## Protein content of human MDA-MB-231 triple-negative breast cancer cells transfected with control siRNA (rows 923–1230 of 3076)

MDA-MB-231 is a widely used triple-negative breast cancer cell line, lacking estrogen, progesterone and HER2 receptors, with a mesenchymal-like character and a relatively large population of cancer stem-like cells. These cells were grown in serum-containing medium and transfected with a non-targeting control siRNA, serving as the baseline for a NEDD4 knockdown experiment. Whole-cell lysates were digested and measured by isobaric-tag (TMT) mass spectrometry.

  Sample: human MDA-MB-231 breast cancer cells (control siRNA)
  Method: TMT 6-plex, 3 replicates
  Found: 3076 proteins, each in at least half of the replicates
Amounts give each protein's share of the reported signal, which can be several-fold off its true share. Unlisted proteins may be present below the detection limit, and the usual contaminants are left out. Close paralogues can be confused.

| gene name | accession | name | amount (ppm) |
| --- | --- | --- | --- |
| TMEM109 | Q9BVC6 | Voltage-gated monoatomic cation channel TMEM109 | 240 |
| CLINT1 | Q14677 | Clathrin interactor 1 | 240 |
| CAPN1 | P07384 | Calpain-1 catalytic subunit | 240 |
| ATP1B3 | P54709 | Sodium/potassium-transporting ATPase subunit beta-3 | 240 |
| HMGB2 | P26583 | High mobility group protein B2 | 240 |
| SOD2 | P04179 | Superoxide dismutase [Mn], mitochondrial | 240 |
| ILF2 | Q12905 | Interleukin enhancer-binding factor 2 | 240 |
| HSD17B4 | P51659 | Peroxisomal multifunctional enzyme type 2 | 240 |
| PES1 | O00541 | Pescadillo homolog | 240 |
| FBL | P22087 | rRNA 2'-O-methyltransferase fibrillarin | 240 |
| COPS4 | Q9BT78 | COP9 signalosome complex subunit 4 | 240 |
| STOML2 | Q9UJZ1 | Stomatin-like protein 2, mitochondrial | 240 |
| CD74 | P04233 | HLA class II histocompatibility antigen gamma chain | 240 |
| ALYREF | Q86V81 | THO complex subunit 4 | 240 |
| PSMD7 | P51665 | 26S proteasome non-ATPase regulatory subunit 7 | 240 |
| OCIAD2 | Q56VL3 | OCIA domain-containing protein 2 | 240 |
| ICAM1 | P05362 | Intercellular adhesion molecule 1 | 240 |
| RPL29 | P47914 | Large ribosomal subunit protein eL29 | 240 |
| UBQLN1 | Q9UMX0 | Ubiquilin-1 | 230 |
| AKR1A1 | P14550 | Aldo-keto reductase family 1 member A1 | 230 |
| SRP9 | P49458 | Signal recognition particle 9 kDa protein | 230 |
| SYNGR2 | O43760 | Synaptogyrin-2 | 230 |
| HNRNPH2 | P55795 | Heterogeneous nuclear ribonucleoprotein H2 | 230 |
| P3H1 | Q32P28 | Prolyl 3-hydroxylase 1 | 230 |
| TMSB10 | P63313 | Thymosin beta-10 | 230 |
| CPSF7 | Q8N684 | Cleavage and polyadenylation specificity factor subunit 7 | 230 |
| RCC1 | P18754 | Regulator of chromosome condensation | 230 |
| VRK1 | Q99986 | Serine/threonine-protein kinase VRK1 | 230 |
| TWF2 | Q6IBS0 | Twinfilin-2 | 230 |
| SPTLC1 | O15269 | Serine palmitoyltransferase 1 | 230 |
| NUP93 | Q8N1F7 | Nuclear pore complex protein Nup93 | 230 |
| DRG1 | Q9Y295 | Developmentally-regulated GTP-binding protein 1 | 230 |
| PSMD14 | O00487 | 26S proteasome non-ATPase regulatory subunit 14 | 230 |
| TMA7 | Q9Y2S6 | Translation machinery-associated protein 7 | 230 |
| DAD1 | P61803 | Dolichyl-diphosphooligosaccharide--protein glycosyltransferase subunit DAD1 | 230 |
| LRRC47 | Q8N1G4 | Leucine-rich repeat-containing protein 47 | 230 |
| NANS | Q9NR45 | N-acetylneuraminate-9-phosphate synthase | 230 |
| DNM1L | O00429 | Dynamin-1-like protein | 230 |
| ESD | P10768 | S-formylglutathione hydrolase | 230 |
| COPZ1 | P61923 | Coatomer subunit zeta-1 | 230 |
| INF2 | Q27J81 | Inverted formin-2 | 230 |
| UBE2I | P63279 | SUMO-conjugating enzyme UBC9 | 230 |
| SRSF9 | Q13242 | Serine/arginine-rich splicing factor 9 | 230 |
| ATP5MG | O75964 | ATP synthase F(0) complex subunit g, mitochondrial | 230 |
| RRAS2 | P62070 | Ras-related protein R-Ras2 | 230 |
| CLUH | O75153 | Clustered mitochondria protein homolog | 230 |
| DHX30 | Q7L2E3 | ATP-dependent RNA helicase DHX30 | 230 |
| NUP155 | O75694 | Nuclear pore complex protein Nup155 | 230 |
| EIF4G2 | P78344 | Eukaryotic translation initiation factor 4 gamma 2 | 220 |
| ENSA | O43768 | Alpha-endosulfine | 220 |
| LYAR | Q9NX58 | Cell growth-regulating nucleolar protein | 220 |
| PSMD5 | Q16401 | 26S proteasome non-ATPase regulatory subunit 5 | 220 |
| ZYX | Q15942 | Zyxin | 220 |
| NME1 | P15531 | Nucleoside diphosphate kinase A | 220 |
| ERO1A | Q96HE7 | ERO1-like protein alpha | 220 |
| SRI | P30626 | Sorcin | 220 |
| ACADM | P11310 | Medium-chain specific acyl-CoA dehydrogenase, mitochondrial | 220 |
| PACSIN2 | Q9UNF0 | Protein kinase C and casein kinase substrate in neurons protein 2 | 220 |
| NIBAN1 | Q9BZQ8 | Protein Niban 1 | 220 |
| MYH14 | Q7Z406 | Myosin-14 | 220 |
| APRT | P07741 | Adenine phosphoribosyltransferase | 220 |
| MAT2B | Q9NZL9 | Methionine adenosyltransferase 2 subunit beta | 220 |
| NCAPD2 | Q15021 | Condensin complex subunit 1 | 220 |
| PPP5C | P53041 | Serine/threonine-protein phosphatase 5 | 220 |
| PPP1R12A | O14974 | Protein phosphatase 1 regulatory subunit 12A | 220 |
| EPS15L1 | Q9UBC2 | Epidermal growth factor receptor substrate 15-like 1 | 220 |
| SERPINE1 | P05121 | Plasminogen activator inhibitor 1 | 220 |
| TOR1AIP1 | Q5JTV8 | Torsin-1A-interacting protein 1 | 220 |
| HCFC1 | P51610 | Host cell factor 1 | 220 |
| ARPC5 | O15511 | Actin-related protein 2/3 complex subunit 5 | 220 |
| MMP1 | P03956 | Interstitial collagenase | 220 |
| CMPK1 | P30085 | UMP-CMP kinase | 220 |
| SF3A3 | Q12874 | Splicing factor 3A subunit 3 | 220 |
| LUC7L | Q9NQ29 | Putative RNA-binding protein Luc7-like 1 | 220 |
| OPA1 | O60313 | Dynamin-like GTPase OPA1, mitochondrial | 220 |
| HPCA/HPCAL1/NCALD | P84074 | Neuron-specific calcium-binding protein hippocalcin | 220 |
| DKC1 | O60832 | H/ACA ribonucleoprotein complex subunit DKC1 | 220 |
| PITPNB | P48739 | Phosphatidylinositol transfer protein beta isoform | 220 |
| SRSF7 | Q16629 | Serine/arginine-rich splicing factor 7 | 220 |
| PXN | P49023 | Paxillin | 220 |
| RPS26/RPS26P11 | P62854 | Small ribosomal subunit protein eS26 | 220 |
| THBS1 | P07996 | Thrombospondin-1 | 220 |
| DST | Q03001 | Dystonin | 220 |
| SAR1A | Q9NR31 | Small COPII coat GTPase SAR1A | 210 |
| GLRX3 | O76003 | Glutaredoxin-3 | 210 |
| UQCRH/UQCRHL | P07919 | Cytochrome b-c1 complex subunit 6, mitochondrial | 210 |
| UCHL3 | P15374 | Ubiquitin carboxyl-terminal hydrolase isozyme L3 | 210 |
| METAP2 | P50579 | Methionine aminopeptidase 2 | 210 |
| SEPTIN2 | Q15019 | Septin-2 | 210 |
| UQCRFS1/UQCRFS1P1 | P47985 | Cytochrome b-c1 complex subunit Rieske, mitochondrial | 210 |
| NPLOC4 | Q8TAT6 | Nuclear protein localization protein 4 homolog | 210 |
| PFAS | O15067 | Phosphoribosylformylglycinamidine synthase | 210 |
| SMARCA5 | O60264 | SWI/SNF-related matrix-associated actin-dependent regulator of chromatin subfamily A member 5 | 210 |
| HLA-DRB1 | P01911 | HLA class II histocompatibility antigen, DRB1 beta chain | 210 |
| SERPINB1 | P30740 | Leukocyte elastase inhibitor | 210 |
| MAGOH | P61326 | Protein mago nashi homolog | 210 |
| TCEA1 | P23193 | Transcription elongation factor A protein 1 | 210 |
| MBOAT7 | Q96N66 | Membrane-bound acylglycerophosphatidylinositol O-acyltransferase MBOAT7 | 210 |
| SEC62 | Q99442 | Translocation protein SEC62 | 210 |
| EMD | P50402 | Emerin | 210 |
| ARF6 | P62330 | ADP-ribosylation factor 6 | 210 |
| ERH | P84090 | Enhancer of rudimentary homolog | 210 |
| ELOB | Q15370 | Elongin-B | 210 |
| PPP3CA/PPP3CB | Q08209 | Protein phosphatase 3 catalytic subunit alpha | 210 |
| PEA15 | Q15121 | Astrocytic phosphoprotein PEA-15 | 210 |
| ANP32E | Q9BTT0 | Acidic leucine-rich nuclear phosphoprotein 32 family member E | 210 |
| MAP2K2 | P36507 | Dual specificity mitogen-activated protein kinase kinase 2 | 210 |
| SOAT1 | P35610 | Sterol O-acyltransferase 1 | 210 |
| EXOSC9 | Q06265 | Exosome complex component RRP45 | 210 |
| AP1B1 | Q10567 | AP-1 complex subunit beta-1 | 210 |
| DDX17 | Q92841 | Probable ATP-dependent RNA helicase DDX17 | 210 |
| RAP1GDS1 | P52306 | Rap1 GTPase-GDP dissociation stimulator 1 | 210 |
| CEP170 | Q5SW79 | Centrosomal protein of 170 kDa | 210 |
| IPO9 | Q96P70 | Importin-9 | 210 |
| USP5 | P45974 | Ubiquitin carboxyl-terminal hydrolase 5 | 200 |
| UNC45A | Q9H3U1 | Protein unc-45 homolog A | 200 |
| EIF3K | Q9UBQ5 | Eukaryotic translation initiation factor 3 subunit K | 200 |
| VMA21 | Q3ZAQ7 | Vacuolar ATPase assembly integral membrane protein VMA21 | 200 |
| PGM3 | O95394 | Phosphoacetylglucosamine mutase | 200 |
| TUBB2A/TUBB2B | Q13885 | Tubulin beta-2A chain | 200 |
| PFDN4 | Q9NQP4 | Prefoldin subunit 4 | 200 |
| EIF3M | Q7L2H7 | Eukaryotic translation initiation factor 3 subunit M | 200 |
| DLAT | P10515 | Dihydrolipoyllysine-residue acetyltransferase component of pyruvate dehydrogenase complex, mitochondrial | 200 |
| AK1 | P00568 | Adenylate kinase isoenzyme 1 | 200 |
| ATP5PF | P18859 | ATP synthase peripheral stalk subunit F6, mitochondrial | 200 |
| ZRANB2 | O95218 | Zinc finger Ran-binding domain-containing protein 2 | 200 |
| GRSF1 | Q12849 | G-rich sequence factor 1 | 200 |
| GNB1 | P62873 | Guanine nucleotide-binding protein G(I)/G(S)/G(T) subunit beta-1 | 200 |
| FTH1 | P02794 | Ferritin heavy chain | 200 |
| ATOX1 | O00244 | Copper transport protein ATOX1 | 200 |
| SNU13 | P55769 | NHP2-like protein 1 | 200 |
| HMOX2 | P30519 | Heme oxygenase 2 | 200 |
| DNAJB6 | O75190 | DnaJ homolog subfamily B member 6 | 200 |
| STAT1 | P42224 | Signal transducer and activator of transcription 1-alpha/beta | 200 |
| LBR | Q14739 | Delta(14)-sterol reductase LBR | 200 |
| ESYT1 | Q9BSJ8 | Extended synaptotagmin-1 | 200 |
| GEMIN5 | Q8TEQ6 | Gem-associated protein 5 | 200 |
| UGDH | O60701 | UDP-glucose 6-dehydrogenase | 200 |
| OTUB1 | Q96FW1 | Ubiquitin thioesterase OTUB1 | 200 |
| GALNT2 | Q10471 | Polypeptide N-acetylgalactosaminyltransferase 2 | 200 |
| GIPC1 | O14908 | PDZ domain-containing protein GIPC1 | 200 |
| RAB2A | P61019 | Ras-related protein Rab-2A | 200 |
| SMURF2 | Q9HAU4 | E3 ubiquitin-protein ligase SMURF2 | 190 |
| RPL19 | P84098 | Large ribosomal subunit protein eL19 | 190 |
| CHCHD3 | Q9NX63 | MICOS complex subunit MIC19 | 190 |
| TPP2 | P29144 | Tripeptidyl-peptidase 2 | 190 |
| PYCR2 | Q96C36 | Pyrroline-5-carboxylate reductase 2 | 190 |
| ACOT7 | O00154 | Cytosolic acyl coenzyme A thioester hydrolase | 190 |
| BAX | Q07812 | Apoptosis regulator BAX | 190 |
| UBR4 | Q5T4S7 | E3 ubiquitin-protein ligase UBR4 | 190 |
| ADGRF5 | Q8IZF2 | Adhesion G protein-coupled receptor F5 | 190 |
| H1-10 | Q92522 | Histone H1.10 | 190 |
| NCAPG | Q9BPX3 | Condensin complex subunit 3 | 190 |
| MARK2 | Q7KZI7 | Serine/threonine-protein kinase MARK2 | 190 |
| SDCBP | O00560 | Syntenin-1 | 190 |
| FUBP1 | Q96AE4 | Far upstream element-binding protein 1 | 190 |
| PLRG1 | O43660 | Pleiotropic regulator 1 | 190 |
| RAB3GAP2 | Q9H2M9 | Rab3 GTPase-activating protein non-catalytic subunit | 190 |
| ADAR | P55265 | Double-stranded RNA-specific adenosine deaminase | 190 |
| SLC16A3 | O15427 | Monocarboxylate transporter 4 | 190 |
| GLO1 | Q04760 | Lactoylglutathione lyase | 190 |
| MT-CO2 | P00403 | Cytochrome c oxidase subunit 2 | 190 |
| IL1A | P01583 | Interleukin-1 alpha | 190 |
| TIPRL | O75663 | TIP41-like protein | 190 |
| SLC35B2 | Q8TB61 | Adenosine 3'-phospho 5'-phosphosulfate transporter 1 | 190 |
| SRSF4 | Q08170 | Serine/arginine-rich splicing factor 4 | 190 |
| FARSA | Q9Y285 | Phenylalanine--tRNA ligase alpha subunit | 190 |
| APMAP | Q9HDC9 | Adipocyte plasma membrane-associated protein | 190 |
| CRTAP | O75718 | Cartilage-associated protein | 190 |
| CSTF2 | P33240 | Cleavage stimulation factor subunit 2 | 190 |
| CAV1 | Q03135 | Caveolin-1 | 190 |
| ACIN1 | Q9UKV3 | Apoptotic chromatin condensation inducer in the nucleus | 190 |
| PRPF6 | O94906 | Pre-mRNA-processing factor 6 | 190 |
| ARL6IP1 | Q15041 | ADP-ribosylation factor-like protein 6-interacting protein 1 | 190 |
| DECR1 | Q16698 | 2,4-dienoyl-CoA reductase [(3E)-enoyl-CoA-producing], mitochondrial | 190 |
| SNX3 | O60493 | Sorting nexin-3 | 190 |
| AP1G1 | O43747 | AP-1 complex subunit gamma-1 | 180 |
| GBP1 | P32455 | Guanylate-binding protein 1 | 180 |
| PDCD11 | Q14690 | Protein RRP5 homolog | 180 |
| TCERG1 | O14776 | Transcription elongation regulator 1 | 180 |
| FTSJ3 | Q8IY81 | pre-rRNA 2'-O-ribose RNA methyltransferase FTSJ3 | 180 |
| PGRMC1 | O00264 | Membrane-associated progesterone receptor component 1 | 180 |
| RRP1 | P56182 | Ribosomal RNA processing protein 1 homolog A | 180 |
| RPRD1B | Q9NQG5 | Regulation of nuclear pre-mRNA domain-containing protein 1B | 180 |
| TOMM40 | O96008 | Mitochondrial import receptor subunit TOM40 homolog | 180 |
| AP1M1 | Q9BXS5 | AP-1 complex subunit mu-1 | 180 |
| RPA2 | P15927 | Replication protein A 32 kDa subunit | 180 |
| NAP1L4 | Q99733 | Nucleosome assembly protein 1-like 4 | 180 |
| RDX | P35241 | Radixin | 180 |
| TXNDC17 | Q9BRA2 | Thioredoxin domain-containing protein 17 | 180 |
| LRBA | P50851 | Lipopolysaccharide-responsive and beige-like anchor protein | 180 |
| RBM25 | P49756 | RNA-binding protein 25 | 180 |
| EIF1/EIF1B | P41567 | Eukaryotic translation initiation factor 1 | 180 |
| TTC1 | Q99614 | Tetratricopeptide repeat protein 1 | 180 |
| MYO1B | O43795 | Unconventional myosin-Ib | 180 |
| DSG2 | Q14126 | Desmoglein-2 | 180 |
| ANP32B | Q92688 | Acidic leucine-rich nuclear phosphoprotein 32 family member B | 180 |
| PEPD | P12955 | Xaa-Pro dipeptidase | 180 |
| ALCAM | Q13740 | CD166 antigen | 180 |
| MAD2L1 | Q13257 | Mitotic spindle assembly checkpoint protein MAD2A | 180 |
| ADAM9 | Q13443 | Disintegrin and metalloproteinase domain-containing protein 9 | 180 |
| DNAJC9 | Q8WXX5 | DnaJ homolog subfamily C member 9 | 180 |
| SNX12 | Q9UMY4 | Sorting nexin-12 | 180 |
| DDX42 | Q86XP3 | ATP-dependent RNA helicase DDX42 | 180 |
| CLPP | Q16740 | ATP-dependent Clp protease proteolytic subunit, mitochondrial | 180 |
| KIF2C | Q99661 | Kinesin-like protein KIF2C | 170 |
| MAGT1 | Q9H0U3 | Dolichyl-diphosphooligosaccharide--protein glycosyltransferase subunit MAGT1 | 170 |
| PTGR1 | Q14914 | Prostaglandin reductase 1 | 170 |
| DDX18 | Q9NVP1 | ATP-dependent RNA helicase DDX18 | 170 |
| SEC23A | Q15436 | Protein transport protein Sec23A | 170 |
| TTLL12 | Q14166 | Tubulin--tyrosine ligase-like protein 12 | 170 |
| PCMT1 | P22061 | Protein-L-isoaspartate(D-aspartate) O-methyltransferase | 170 |
| SNRPB2 | P08579 | U2 small nuclear ribonucleoprotein B'' | 170 |
| TM9SF3 | Q9HD45 | Transmembrane 9 superfamily member 3 | 170 |
| PSMD8 | P48556 | 26S proteasome non-ATPase regulatory subunit 8 | 170 |
| RAB1B/RAB1C | Q9H0U4 | Ras-related protein Rab-1B | 170 |
| CDC5L | Q99459 | Cell division cycle 5-like protein | 170 |
| MAP7D1 | Q3KQU3 | MAP7 domain-containing protein 1 | 170 |
| TRIP10 | Q15642 | Cdc42-interacting protein 4 | 170 |
| PREP | P48147 | Prolyl endopeptidase | 170 |
| ERCC6L | Q2NKX8 | DNA excision repair protein ERCC-6-like | 170 |
| ISG15 | P05161 | Ubiquitin-like protein ISG15 | 170 |
| TBCB | Q99426 | Tubulin-folding cofactor B | 170 |
| PPIL1 | Q9Y3C6 | Peptidyl-prolyl cis-trans isomerase-like 1 | 170 |
| AHNAK2 | Q8IVF2 | Protein AHNAK2 | 170 |
| ARHGEF1 | Q92888 | Rho guanine nucleotide exchange factor 1 | 170 |
| PRPF4 | O43172 | U4/U6 small nuclear ribonucleoprotein Prp4 | 170 |
| MPRIP | Q6WCQ1 | Myosin phosphatase Rho-interacting protein | 170 |
| DNAJB1 | P25685 | DnaJ homolog subfamily B member 1 | 170 |
| DDX27 | Q96GQ7 | Probable ATP-dependent RNA helicase DDX27 | 170 |
| SUCLG2 | Q96I99 | Succinate--CoA ligase [GDP-forming] subunit beta, mitochondrial | 170 |
| RPL37 | P61927 | Large ribosomal subunit protein eL37 | 170 |
| BUB3 | O43684 | Mitotic checkpoint protein BUB3 | 170 |
| UBE2V2 | Q15819 | Ubiquitin-conjugating enzyme E2 variant 2 | 170 |
| MLEC | Q14165 | Malectin | 170 |
| ATP6V1C1 | P21283 | V-type proton ATPase subunit C 1 | 170 |
| ARHGEF2 | Q92974 | Rho guanine nucleotide exchange factor 2 | 170 |
| EBNA1BP2 | Q99848 | Probable rRNA-processing protein EBP2 | 170 |
| CEP55 | Q53EZ4 | Centrosomal protein of 55 kDa | 170 |
| CFL2 | Q9Y281 | Cofilin-2 | 170 |
| FMR1 | Q06787 | Fragile X messenger ribonucleoprotein 1 | 160 |
| TOMM5 | Q8N4H5 | Mitochondrial import receptor subunit TOM5 homolog | 160 |
| ARL6IP5 | O75915 | PRA1 family protein 3 | 160 |
| PITPNA | Q00169 | Phosphatidylinositol transfer protein alpha isoform | 160 |
| CAP2 | P40123 | Adenylyl cyclase-associated protein 2 | 160 |
| LGALS3BP | Q08380 | Galectin-3-binding protein | 160 |
| CARS1 | P49589 | Cysteine--tRNA ligase, cytoplasmic | 160 |
| NCKAP1 | Q9Y2A7 | Nck-associated protein 1 | 160 |
| NUMB | P49757 | Protein numb homolog | 160 |
| PPID | Q08752 | Peptidyl-prolyl cis-trans isomerase D | 160 |
| PRPF40A | O75400 | Pre-mRNA-processing factor 40 homolog A | 160 |
| LAMB3 | Q13751 | Laminin subunit beta-3 | 160 |
| ILK | Q13418 | Scaffold protein ILK | 160 |
| UTP20 | O75691 | Small subunit processome component 20 homolog | 160 |
| AXL | P30530 | Tyrosine-protein kinase receptor UFO | 160 |
| ACTG2/ACTC1/ACTA2/… | P63267 | Actin, gamma-enteric smooth muscle | 160 |
| PDS5A | Q29RF7 | Sister chromatid cohesion protein PDS5 homolog A | 160 |
| BCLAF1 | Q9NYF8 | Bcl-2-associated transcription factor 1 | 160 |
| NEDD4L | Q96PU5 | E3 ubiquitin-protein ligase NEDD4-like | 160 |
| TRA2A | Q13595 | Transformer-2 protein homolog alpha | 160 |
| GNL3L | Q9NVN8 | Guanine nucleotide-binding protein-like 3-like protein | 160 |
| CENPF | P49454 | Centromere protein F | 160 |
| SMAD3 | P84022 | Mothers against decapentaplegic homolog 3 | 160 |
| ADRM1 | Q16186 | Proteasomal ubiquitin receptor ADRM1 | 160 |
| MIEF2/MSH6/VAV3 | Q96C03 | Mitochondrial dynamics protein MID49 | 160 |
| UQCRC2 | P22695 | Cytochrome b-c1 complex subunit 2, mitochondrial | 160 |
| BAG3 | O95817 | BAG family molecular chaperone regulator 3 | 160 |
| CTSZ | Q9UBR2 | Cathepsin Z | 160 |
| PPP1R13L | Q8WUF5 | RelA-associated inhibitor | 160 |
| POLR2B | P30876 | DNA-directed RNA polymerase II subunit RPB2 | 160 |
| SLIRP | Q9GZT3 | SRA stem-loop-interacting RNA-binding protein, mitochondrial | 160 |
| CDK2AP1/CDK2AP2 | O14519 | Cyclin-dependent kinase 2-associated protein 1 | 160 |
| UBAP2 | Q5T6F2 | Ubiquitin-associated protein 2 | 160 |
| MBNL1 | Q9NR56 | Muscleblind-like protein 1 | 160 |
| IK | Q13123 | Protein Red | 160 |
| HK2 | P52789 | Hexokinase-2 | 160 |
| CD47 | Q08722 | Leukocyte surface antigen CD47 | 160 |
| PTMS | P20962 | Parathymosin | 160 |
| NUP153 | P49790 | Nuclear pore complex protein Nup153 | 160 |
| SF1 | Q15637 | Splicing factor 1 | 160 |
| UROD | P06132 | Uroporphyrinogen decarboxylase | 150 |
| GNS | P15586 | N-acetylglucosamine-6-sulfatase | 150 |
| COX5A | P20674 | Cytochrome c oxidase subunit 5A, mitochondrial | 150 |
| UTRN | P46939 | Utrophin | 150 |
| SRM | P19623 | Spermidine synthase | 150 |
| PGLS | O95336 | 6-phosphogluconolactonase | 150 |
| ALDH2 | P05091 | Aldehyde dehydrogenase, mitochondrial | 150 |
| ACAT2 | Q9BWD1 | Acetyl-CoA acetyltransferase, cytosolic | 150 |
| UBE2L3/UBE2L5 | P68036 | Ubiquitin-conjugating enzyme E2 L3 | 150 |
| TRMT10C | Q7L0Y3 | tRNA methyltransferase 10 homolog C | 150 |
| UQCRC1 | P31930 | Cytochrome b-c1 complex subunit 1, mitochondrial | 150 |
| DBN1 | Q16643 | Drebrin | 150 |
| TAF15 | Q92804 | TATA-binding protein-associated factor 2N | 150 |
| MNS1 | Q8NEH6 | Meiosis-specific nuclear structural protein 1 | 150 |
| DUSP3 | P51452 | Dual specificity protein phosphatase 3 | 150 |
| NUP205 | Q92621 | Nuclear pore complex protein Nup205 | 150 |
| PRKAR1A | P10644 | cAMP-dependent protein kinase type I-alpha regulatory subunit | 150 |
| RDH11 | Q8TC12 | Retinol dehydrogenase 11 | 150 |
| DCK | P27707 | Deoxycytidine kinase | 150 |
| EMG1 | Q92979 | Ribosomal RNA small subunit methyltransferase NEP1 | 150 |
| MCM2 | P49736 | DNA replication licensing factor MCM2 | 150 |
| COPS3 | Q9UNS2 | COP9 signalosome complex subunit 3 | 150 |
| EXOSC10 | Q01780 | Exosome complex component 10 | 150 |
| SMC3 | Q9UQE7 | Structural maintenance of chromosomes protein 3 | 150 |
| UNC13D | Q70J99 | Protein unc-13 homolog D | 150 |
| METAP1 | P53582 | Methionine aminopeptidase 1 | 150 |
| SNRPG/SNRPGP15 | P62308 | Small nuclear ribonucleoprotein G | 150 |
| MYL1/MYL3 | P05976 | Myosin light chain 1/3, skeletal muscle isoform | 150 |